== Arabidopsis thaliana Exocyst subunit Exo70 family protein (EXO70D2) ==

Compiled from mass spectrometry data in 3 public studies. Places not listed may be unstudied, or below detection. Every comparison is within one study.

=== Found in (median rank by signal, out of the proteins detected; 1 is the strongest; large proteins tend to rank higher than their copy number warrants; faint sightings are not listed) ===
• seed [no. 3600 of 7800 (1 study)]
• seedling [no. 4300 of 6800 (1 study)]

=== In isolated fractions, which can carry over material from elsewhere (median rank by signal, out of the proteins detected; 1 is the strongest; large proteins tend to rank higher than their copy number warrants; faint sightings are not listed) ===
• seed, polysomes [no. 1800 of 6400 (1 study)]